## TG 64:9

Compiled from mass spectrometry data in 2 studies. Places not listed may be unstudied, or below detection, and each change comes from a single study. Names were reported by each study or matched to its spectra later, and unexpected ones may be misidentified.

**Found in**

kidney (Mus musculus)	1 study
inguinal adipose tissue (Mus musculus)	1 study
perigonadal adipose tissue (Mus musculus)	1 study